Irgq – Immunity-related GTPase Q, Rattus norvegicus

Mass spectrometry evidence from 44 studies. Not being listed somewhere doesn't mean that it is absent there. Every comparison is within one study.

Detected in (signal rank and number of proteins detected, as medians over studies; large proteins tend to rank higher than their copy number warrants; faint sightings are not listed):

- cerebellar white matter; no. 700 of 4900 (1 study)
- cortical neurons; no. 590 of 3300 (2 studies, 300 to 870)
- visual cortex; no. 470 of 1900 (1 study)
- trigeminal ganglion; no. 770 of 4800 (1 study)
- cerebellum molecular layer; no. 820 of 5100 (1 study)
- brain; no. 1100 of 3600 (4 studies, 910 to 1400)
- hippocampus; no. 1500 of 4400 (9 studies, middle half 1400 to 1800)
- medial prefrontal cortex; no. 1600 of 4500 (1 study)
- frontal cortex; no. 1900 of 5800 (2 studies, 1500 to 2400)
- medial amygdala; no. 1700 of 4500 (1 study)
- cultured neuronal cells; no. 2000 of 6300 (1 study)
- spinal cord; no. 2100 of 6700 (2 studies, 540 to 3800)
- neocortex; no. 1600 of 3300 (1 study)
- INS-1E cells; no. 2200 of 6300 (2 studies, 950 to 3500)
- PC12 cells; no. 1800 of 3700 (2 studies, 1500 to 2100)
- nucleus accumbens; no. 2500 of 5900 (2 studies, 1800 to 3100)
- astrocytes; no. 2000 of 3700 (1 study)
- oligodendrocyte precursor cells; no. 2100 of 3400 (1 study)
- INS-1 cells; no. 2600 of 5000 (1 study)
- NR8383 cells; no. 2900 of 6000 (1 study)
- primitive heart tube; no. 3400 of 7100 (1 study)
- neurointermediate lobe of pituitary; no. 3600 of 7400 (2 studies, 2600 to 4600)
- submandibular gland; no. 2900 of 4700 (1 study)
- heart primordium; no. 3800 of 7200 (1 study)
- kidney; no. 4000 of 7600 (2 studies, 4000 to 4100)
- heart; no. 3900 of 6500 (2 studies, 3000 to 4700)
- cardiomyocytes; no. 3700 of 5500 (1 study)
- left atrium; no. 3900 of 5600 (1 study)
- bone marrow mesenchymal stromal cells; no. 4500 of 7300 (1 study)
- right atrium; no. 4000 of 5700 (1 study)

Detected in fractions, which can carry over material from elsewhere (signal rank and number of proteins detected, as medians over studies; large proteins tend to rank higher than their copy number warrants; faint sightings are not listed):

- INS-1E cells, cytoplasm; no. 1200 of 6800 (1 study)

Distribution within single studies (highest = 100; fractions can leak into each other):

- fractions of INS-1E cells: cytoplasm 100, whole 20, nucleus 1, membranes 1

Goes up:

- membrane-enriched fraction of rat L6 myoblast cell line differentiated into myotubes; 7-day myotubes vs undifferentiated myoblasts: 1.4-fold (n=3)

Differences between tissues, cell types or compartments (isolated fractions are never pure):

- Rattus norvegicus brain; synaptic vesicle fraction vs synaptosome fraction: 4.6-fold lower (n=3)
- Rattus norvegicus; brain vs liver: quantified only in brain (n=3)
- Rattus norvegicus INS-1E cells; cytoplasm vs total lysate: 3-fold higher (n=3)
- Rattus norvegicus INS-1E cells; membrane fraction vs total lysate: 30-fold lower (n=3)
- Rattus norvegicus INS-1E cells; nucleus vs total lysate: 18-fold lower (n=3)